# Vibrio cholerae fbpC – Fe(3+) ions import ATP-binding protein FbpC

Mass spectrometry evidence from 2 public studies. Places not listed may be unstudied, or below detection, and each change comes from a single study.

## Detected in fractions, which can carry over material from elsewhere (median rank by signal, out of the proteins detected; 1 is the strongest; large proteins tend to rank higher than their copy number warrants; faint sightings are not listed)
cultured cells, membranes [no. 500 of 1700 (1 study)]

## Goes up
rpoN knockout vs wild type — Vibrio cholerae cells — 1.3-fold (n=4)
luxO and hapR double knockout vs luxO knockout — Vibrio cholerae cells — 1.5-fold (n=4)